Tnfrsf18 (Tumor necrosis factor receptor superfamily member 18), Mus musculus

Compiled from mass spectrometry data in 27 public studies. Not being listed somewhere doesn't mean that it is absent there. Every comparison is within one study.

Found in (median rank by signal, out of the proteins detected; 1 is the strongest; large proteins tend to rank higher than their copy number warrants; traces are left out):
T cells | no. 1200 of 7400 (1 study)
Th17 cells | no. 1000 of 3100 (1 study)
CD4+ T cells | no. 1700 of 6600 (4 studies, 1100 to 3800)
activated splenocytes | no. 1800 of 5000 (1 study)
cytotoxic T cells | no. 2800 of 6700 (4 studies, 2500 to 3300)
CD8+ T cells | no. 2900 of 6900 (7 studies, 230 to 4300)
induced regulatory T cells | no. 2200 of 3800 (1 study)
Th2 cells | no. 3300 of 7100 (1 study)
lymph node T cells | no. 3300 of 7000 (1 study)
T-cell blasts | no. 2700 of 4100 (1 study)

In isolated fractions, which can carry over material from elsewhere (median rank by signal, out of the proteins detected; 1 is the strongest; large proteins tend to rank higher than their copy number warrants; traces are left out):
T-cell blasts, exosomes | no. 150 of 3100 (1 study)
T-cell blasts, T-cell immunological synaptosomes | no. 160 of 3300 (1 study)
induced regulatory T cells, cell surface | no. 170 of 2400 (1 study)

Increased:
B cells purified from lymph nodes of adult C57BL/6 mice | anti-IgM + anti-CD40 + IL-4 (40 h) vs naive | quantified only in IgM + CD40 + IL-4 (n=3)
B cells purified from lymph nodes of adult C57BL/6 mice | anti-IgM + IL-4 (40 h) vs naive | quantified only in IgM + IL-4 (n=3)
primary CD4+ T cells from mice transduced with a Foxk1 vector vs primary CD4+ T cells from mice transduced with an empty vector | FOXK1 overexpression vs empty vector, both activated with CD3/CD28 for 48 h | 1.8× (n=4)
primary CD4+ T cells from mice transduced with an empty vector | CD3/CD28 activation for 48 h vs non-stimulated, empty vector | 2× (n=4)
CD8+ T cells from wild-type mice | CD3/CD28 stimulation for 48 h vs not stimulated, Foxk1 knockout | 5.2× (n=4)
naive CD4+ T cells purified from spleens of mice | 24 h activation with anti-CD3/CD28 vs resting, young mice | quantified only in young activated (n=3)

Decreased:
splenic CD23+ B cells from mice, purified and stimulated in vitro | TLR9 ligand added vs none, in wild-type B cells stimulated with anti-IgM and anti-CD40 | 4.6× (n=4)
splenic CD23+ B cells from mice, purified and stimulated in vitro | TLR9 ligand added vs none, in Rock1 knockout B cells stimulated with anti-IgM and anti-CD40 | 4× (n=4)
membrane fraction of bone marrow cells from INR leukemic mice co-cultured with bone marrow endothelial cells | Compound 27 Elovl1 inhibitor (7 days) vs vehicle | 2.8× (n=3)
CD8 T cells sorted from lymph nodes of P14 TCR-transgenic mice after in vitro peptide stimulation | PD184352 (2 uM) vs no inhibitor, both GP33-stimulated for 24 h | 2.7× (n=3)
in vitro-expanded IL-17-producing γδ T cells from mouse lymph nodes | IL-1β and IL-23 (psoriatic) vs IL-7 alone (homeostatic) | 2.3× (n=12)

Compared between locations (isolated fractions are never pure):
Mus musculus T-cell blasts | TIS vs parental cell lysate | 180× higher (n=3)
Mus musculus T-cell blasts | exosomes vs parental cell lysate | 260× higher (n=3)